**HSD17B10 (Ketoreductase domain-containing protein), Felis catus**

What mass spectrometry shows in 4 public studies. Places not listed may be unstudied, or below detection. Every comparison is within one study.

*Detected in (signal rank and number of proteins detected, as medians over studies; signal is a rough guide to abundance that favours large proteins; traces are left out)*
- oocytes [#120 of 3200 (1 study)]
- brain [#200 of 1300 (1 study)]
- renal cortex [#390 of 2600 (1 study)]
- renal medulla [#430 of 2400 (1 study)]
- skeletal muscle [#1100 of 2100 (1 study)]
- connective tissue [#1200 of 1800 (1 study)]